Protein content of Clostridium acetobutylicum B3 cells grown in P2 fermentation medium (1 to 231 of 1848)

Clostridium acetobutylicum is a strictly anaerobic, spore-forming bacterium that ferments sugars first to acetate and butyrate and later, in the solventogenic phase, to acetone, butanol and ethanol. Wild-type cells and a mutant lacking the sensor histidine kinase BfcK (CA_C2730), which is needed for biofilm formation, were grown in P2 medium. They were harvested in exponential growth at 12 h and in the solventogenic phase at 36 h, and whole-cell lysates were analysed. This page combines both strains and both time points.

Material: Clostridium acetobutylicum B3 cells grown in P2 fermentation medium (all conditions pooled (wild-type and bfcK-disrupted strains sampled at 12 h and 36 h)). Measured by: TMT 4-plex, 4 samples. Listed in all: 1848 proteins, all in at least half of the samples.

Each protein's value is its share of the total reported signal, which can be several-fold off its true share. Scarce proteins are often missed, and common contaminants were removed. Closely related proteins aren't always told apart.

rank	gene_name	description	amount (%)
1	rbr3B/rbr3A	Reverse rubrerythrin-2	1.1
2	CA_C2229	Pyruvate:ferredoxin oxidoreductase	1.1
3	groEL	Chaperonin GroEL	0.84
4	adhE	Aldehyde-alcohol dehydrogenase	0.57
5	tuf	Elongation factor Tu	0.52
6	fusA	Elongation factor G	0.47
7	clpC	ATPases with chaperone activity clpC, two ATP-binding domain	0.45
8	glnA	Glutamine synthetase type III	0.45
9	pykA	Pyruvate carboxylase	0.44
10	rpoC	DNA-directed RNA polymerase subunit beta'	0.41
11	ilvC	Ketol-acid reductoisomerase (NADP(+))	0.39
12	etfB	Electron transfer flavoprotein subunit beta	0.38
13	CA_C3087	Phosphoenolpyruvate-protein phosphotransferase	0.36
14	serA	D-3-phosphoglycerate dehydrogenase	0.36
15	rpoB	DNA-directed RNA polymerase subunit beta	0.36
16	CA_C3006	Zn-dependent peptidase, insulinase family	0.36
17	bdhA	NADH-dependent butanol dehydrogenase A	0.36
18	carB	Carbamoyl phosphate synthase large chain	0.35
19	pnp	Polyribonucleotide nucleotidyltransferase	0.35
20	purL	Phosphoribosylformylglycinamidine synthase	0.34
21	purC	Phosphoribosylaminoimidazole-succinocarboxamide synthase	0.34
22	CA_C3355	Polyketide synthase pksE (Short-chain alcohol dehydrogenase,acyl-carrier-protein S-malonyltransferase,3-oxoacyl-(Acyl-carrier-protein) synthase I domains)	0.33
23	CA_C1047	Vitamin B12-dependent ribonucleotide reductase	0.32
24	gltA	Large subunit of NADH-dependent glutamate synthase	0.32
25	tig	Trigger factor	0.32
26	pgk	Phosphoglycerate kinase	0.32
27	ackA	Acetate kinase	0.32
28	thlA	Acetyl-CoA acetyltransferase	0.31
29	argH	Argininosuccinate lyase	0.3
30	guaB	Inosine-5-monophosphate dehydrogenase	0.3
31	CA_C1713	Stage IV sporulation protein A	0.3
32	metH	Methionine synthase	0.29
33	CA_C3657	NADP-dependent glyceraldehyde-3-phosphate dehydrogenase	0.29
34	gltX	Glutamate--tRNA ligase	0.29
35	secA	Protein translocase subunit SecA	0.29
36	fhs	Formate--tetrahydrofolate ligase	0.28
37	ilvE	Branched-chain-amino-acid transaminase (IlvE)	0.28
38	fprA1	Flavo-diiron protein FprA1	0.28
39	rpoA	DNA-directed RNA polymerase subunit alpha	0.28
40	pflB	Pyruvate-formate lyase	0.28
41	dnaK	Chaperone protein DnaK	0.28
42	glyA	Serine hydroxymethyltransferase	0.27
43	thrS	Threonine--tRNA ligase	0.27
44	ileS	Isoleucine--tRNA ligase	0.26
45	purH	Bifunctional purine biosynthesis protein PurH	0.26
46	gpmI	2,3-bisphosphoglycerate-independent phosphoglycerate mutase	0.26
47	CA_C2337	Phosphomannomutase	0.26
48	alaS	Alanine--tRNA ligase	0.26
49	cysN	Sulfate adenylyltransferase subunit 1	0.26
50	CA_C0662	Sugar ABC transporter, periplasmic sugar-bindind protein	0.26
51	htpG	Chaperone protein HtpG	0.25
52	spoVG	Putative septation protein SpoVG	0.25
53	CA_C2499	Pyruvate ferredoxin oxidoreductase	0.25
54	spsJ	dTDP-glucose 4,6-dehydratase	0.25
55	leuS	Leucine--tRNA ligase	0.24
56	gyrA	DNA gyrase subunit A	0.24
57	cfa	Cyclopropane fatty acid synthase	0.24
58	tkt	Transketolase	0.24
59	atpD	ATP synthase subunit beta	0.23
60	hisZ	ATP phosphoribosyltransferase regulatory subunit	0.23
61	CA_C3721	Hypothetical secreted protein	0.23
62	thrC	Threonine synthase	0.23
63	CA_C2723	Deacethylase/dipeptidase/desuccinylase family of Zn-dependent hydrolases	0.23
64	clpX	ATP-dependent Clp protease ATP-binding subunit ClpX	0.22
65	ptna	Mannose-specific phosphotransferase system component IIAB	0.22
66	CA_C2903	LysM domain containing membrane protein	0.22
67	citC	Isocitrate dehydrogenase	0.22
68	gatB2	Aspartyl/glutamyl-tRNA(Asn/Gln) amidotransferase subunit B 2	0.22
69	CA_C0892	DAHP synthase related protein	0.21
70	leuA	2-isopropylmalate synthase	0.21
71	CA_C1735	Predicted kinase related to hydroxyacetone kinase, YLOV ortholog	0.21
72	CA_C0229	Predicted Zn-dependent proteases, TLDD ortholog	0.21
73	CA_C2610	L-fucose isomerase related protein	0.21
74	purA	Adenylosuccinate synthetase	0.2
75	adc	Acetoacetate decarboxylase	0.2
76	CA_C3243	Membrane associated methyl-accepting chemotaxis protein	0.2
77	parB	Anthranilate synthase component 1	0.2
78	oppA	Oligopeptide ABC transporter, periplasmic substrate-binding component	0.2
79	ppaC	Probable manganese-dependent inorganic pyrophosphatase	0.2
80	CA_C2985	Transmembrane protein	0.2
81	pheT	Phenylalanine--tRNA ligase beta subunit	0.2
82	bdhB	NADH-dependent butanol dehydrogenase B	0.2
83	CA_C1600	Methyl-accepting chemotaxis-like protein (Chemotaxis sensory transducer)	0.2
84	gatA1	Glutamyl-tRNA(Gln) amidotransferase subunit A 1	0.2
85	infB	Translation initiation factor IF-2	0.2
86	pyk	Pyruvate kinase	0.19
87	prkA	Serine protein kinase (PrkA protein), P-loop containing	0.19
88	CA_C2225	Uncharacterized conserved protein	0.19
89	vacB	Ribonuclease R	0.19
90	serS2	Serine--tRNA ligase 2	0.19
91	hbd	3-hydroxybutyryl-CoA dehydrogenase	0.19
92	nadC	Nicotinate-nucleotide pyrophosphorylase	0.19
93	mreB	Cell shape-determining protein MreB	0.19
94	serS1	Serine--tRNA ligase 1	0.18
95	rplL	Large ribosomal subunit protein bL12	0.18
96	cysK	Cysteine synthase	0.18
97	rnj	Ribonuclease J	0.18
98	argF	Ornithine carbamoyltransferase	0.18
99	metG	Methionine--tRNA ligase	0.18
100	argJ1	Arginine biosynthesis bifunctional protein ArgJ 1	0.18
101	ptb	Phosphate butyryltransferase	0.18
102	fprA2	Flavo-diiron protein FprA2	0.18
103	clpB	Chaperone protein ClpB	0.18
104	CA_C1958	Predicted aldo/keto reductase, YTBE/YVGN B.subtilis ortholog	0.18
105	argD	Acetylornithine aminotransferase	0.18
106	hbs	DNA binding protein HU	0.18
107	rplC	Large ribosomal subunit protein uL3	0.18
108	CA_C0230	Inactivated predicted Zn-dependent protease, PMBA ortholog	0.18
109	hydA	Hydrogene dehydrogenase	0.18
110	pgi	Glucose-6-phosphate isomerase	0.18
111	CA_P0113	Solo B3/4 domain (OB-fold DNA/RNA-binding) of Phe-aaRS-beta	0.18
112	CA_C2401	Activator of 2-hydroxyglutaryl-CoA dehydratase (Duplicated HSP70 class ATPase domain) fused to uncharacterized conserved protein	0.17
113	argS	Arginine--tRNA ligase	0.17
114	glmM	Phosphoglucosamine mutase	0.17
115	CA_C2716	Predicted glycosyl transferase from UDP-glucuronosyltransferase family	0.17
116	aspS	Aspartate--tRNA ligase	0.17
117	glmU	Bifunctional protein GlmU	0.17
118	CA_C0904	ATPase with chaperon activity, two ATP-binding domains, ClpC orthologs	0.17
119	guaA	GMP synthase [glutamine-hydrolyzing]	0.17
120	miaB	tRNA-2-methylthio-N(6)-dimethylallyladenosine synthase	0.17
121	CA_C3392	NADH-dependent butanol dehydrogenase	0.17
122	CA_C0702	Predicted lipoprotein, Med/BMP family	0.17
123	nroR	NADH-rubredoxin oxidoreductase	0.17
124	hsp18	18 kDa heat shock protein	0.17
125	nrdD	Oxygen-sensitive ribonucleoside-triphosphate reductase nrdD	0.17
126	pdxS	Pyridoxal 5'-phosphate synthase subunit PdxS	0.16
127	CA_C2287	Acyl-CoA reductase	0.16
128	CA_C3634	Oligopeptide ABC transporter, periplasmic substrate-binding component	0.16
129	tyrS1	Tyrosine--tRNA ligase 1	0.16
130	CA_C2842	Transcription accessory protein TEX, RNA-binding protein containing S1 domain	0.16
131	CA_C2026	Predicted flavodoxin	0.16
132	CA_C3262	ATPase with chaperone activity, ATP-binding domain, diverged	0.16
133	ftsH	ATP-dependent zinc metalloprotease FtsH	0.16
134	CA_C3709	Ftsk domain-containing protein CA_C3709	0.16
135	gap	Glyceraldehyde-3-phosphate dehydrogenase	0.16
136	gltB	Small subunit of NADPH-dependent glutamate synthase	0.16
137	mfd	Transcription-repair-coupling factor	0.16
138	tsf	Elongation factor Ts	0.16
139	CA_C0016	Related to HTH domain of SpoOJ/ParA/ParB/repB family, involved in chromosome partitioning	0.16
140	CA_C2459	2-oxoacid:ferredoxin oxidoreductase, alpha subunit	0.16
141	CA_C0986	Lipoprotein	0.16
142	CA_C0094	Ferredoxin-nitrite reductase	0.15
143	spsI	Glucose-1-phosphate thymidylyltransferase	0.15
144	ilvB	Acetolactate synthase	0.15
145	etfA	Electron transfer flavoprotein subunit alpha	0.15
146	lysS	Lysine--tRNA ligase	0.15
147	fabH	Possible 3-oxoacyl-[acyl-carrier-protein] synthase III	0.15
148	CA_C2095	Aminopeptidase P AMPP/PEPQ family enzyme, YQHT B.subtilis ortholog	0.15
149	ispH	4-hydroxy-3-methylbut-2-enyl diphosphate reductase	0.15
150	ilvD	Dihydroxy-acid dehydratase	0.15
151	pta	Phosphate acetyltransferase	0.15
152	hisD	Histidinol dehydrogenase	0.15
153	metK	S-adenosylmethionine synthase	0.15
154	deoA	Pyrimidine-nucleoside phosphorylase	0.15
155	CA_C0279	Peptidylprolyl isomerase	0.15
156	argG	Argininosuccinate synthase	0.15
157	murD	UDP-N-acetylmuramoylalanine--D-glutamate ligase	0.15
158	CA_C0658	Fe-S oxidoreductase	0.15
159	polA	DNA polymerase I	0.15
160	CA_C1684	TYPA/BIPA type GTPase	0.15
161	CA_C0102	O-acetylhomoserine sulfhydrylase	0.14
162	citB	Aconitase A	0.14
163	CA_C1728	Probable serine/threonine-protein kinase CA_C1728	0.14
164	valS	Valine--tRNA ligase	0.14
165	glgP	Alpha-1,4 glucan phosphorylase	0.14
166	CA_C3288	Iron-regulated ABC transporter ATPase subunit (SufC), VEG296 B.subtilis ortholog	0.14
167	crt	Short-chain-enoyl-CoA hydratase	0.14
168	CA_P0102	Membrane protein	0.14
169	greA	Transcription elongation factor GreA	0.14
170	CA_C2791	MoaA/NirJ family Fe-S oxidoreductase	0.14
171	CA_C1044	NADH:flavin oxidoreductase, possible NADH oxidase	0.14
172	dnaJ	Chaperone protein DnaJ	0.14
173	trpA	Tryptophan synthase alpha chain	0.14
174	pepT	Peptidase T	0.14
175	CA_C0322	Sensory protein, containing EAL-domain	0.14
176	buk1	Butyrate kinase 1	0.14
177	atpA	ATP synthase subunit alpha	0.14
178	proS	Proline--tRNA ligase	0.14
179	argC	N-acetyl-gamma-glutamyl-phosphate reductase	0.14
180	rny	Ribonuclease Y	0.13
181	CA_C0147	ABC transporter, ATP-binding protein	0.13
182	accC	Biotin carboxylase	0.13
183	glyQS	Glycine--tRNA ligase	0.13
184	CA_C2327	Glycosyltransferase domain containing protein	0.13
185	cheA	Chemotaxis histidine kinase, CheA (Contains CheW-like adaptor domain)	0.13
186	gatA2	Glutamyl-tRNA(Gln) amidotransferase subunit A 2	0.13
187	malS	Malic enzyme	0.13
188	CA_C1002	Nicotinate phosphoribosyltransferase	0.13
189	purD	Phosphoribosylamine--glycine ligase	0.13
190	spoT	RelA/SpoT protein, (P)ppGpp synthetase/pyrophosphohydrolases	0.13
191	CA_C2714	ABC-type transporter, duplicate ATPase component	0.13
192	CA_C2355	Cell division protein ZapA	0.13
193	CA_C0014	Aminotransferase	0.13
194	CA_C0542	Methyl-accepting chemotaxis protein	0.13
195	pmi	Mannose-6 phospate isomelase	0.13
196	rpsB	Small ribosomal subunit protein uS2	0.13
197	purM	Phosphoribosylformylglycinamidine cyclo-ligase	0.13
198	prfA	Peptide chain release factor 1	0.13
199	gyrB	DNA gyrase subunit B	0.13
200	panB	3-methyl-2-oxobutanoate hydroxymethyltransferase	0.13
201	murC	UDP-N-acetylmuramate--L-alanine ligase	0.13
202	prsA	Foldase protein PrsA	0.13
203	CA_C3291	Cysteine desulfurase	0.13
204	CA_C0764	NADPH-dependent glutamate synthase beta chain	0.13
205	ctfA	Acetoacetyl-CoA:acetate/butyrate CoA transferase alpha subunit	0.13
206	glmS	Glutamine--fructose-6-phosphate aminotransferase [isomerizing]	0.13
207	luxS	S-ribosylhomocysteine lyase	0.12
208	CA_C2564	GGGtGRT protein	0.12
209	ftsZ	Cell division protein FtsZ	0.12
210	CA_C1523	Fructokinase	0.12
211	cysD	O-acetylhomoserine sulfhydrylase	0.12
212	fliD	Flagellar hook-associated protein 2	0.12
213	ychF	Ribosome-binding ATPase YchF	0.12
214	CA_C0010	UPF0182 protein CA_C0010	0.12
215	trpB	Tryptophan synthase beta chain	0.12
216	pfkA	ATP-dependent 6-phosphofructokinase	0.12
217	CA_C0311	PolyA polymerase	0.12
218	CA_C0380	Periplasmic amino acid-binding protein	0.12
219	CA_C2874	Putative UDP-N-acetylglucosamine 2-epimerase	0.12
220	CA_C2832	Aminotransferase	0.12
221	tpiA	Triosephosphate isomerase	0.12
222	CA_C3289	Iron-regulated ABC-type transporter membrane component (SufB)	0.12
223	rpsC	Small ribosomal subunit protein uS3	0.12
224	hisA	1-(5-phosphoribosyl)-5-[(5-phosphoribosylamino)methylideneamino] imidazole-4-carboxamide isomerase	0.12
225	CA_C3341	Multimeric flavodoxin WrbA family protein	0.11
226	CA_C0034	Polyhydroxyalkanoate synthesis regulator phasin	0.11
227	bcd	Acyl-CoA dehydrogenase, short-chain specific	0.11
228	purB	Adenylosuccinate lyase	0.11
229	CA_C0827	Fructose-bisphosphate aldolase	0.11
230	CA_C3359	Nitroreductase family protein fused to ferredoxin domain	0.11
231	spoVR	Stage V sporulation protein R	0.11

Central fermentation enzymes rank near the top, including pyruvate:ferredoxin oxidoreductase, the bifunctional aldehyde-alcohol dehydrogenase AdhE, butanol dehydrogenase BdhA, thiolase (ThlA) and acetate kinase. These are the core of the acid- and solvent-producing pathways. Reverse rubrerythrin and the flavo-diiron protein FprA1, which protect this anaerobe against oxygen and reactive oxygen species, are also among the most abundant proteins.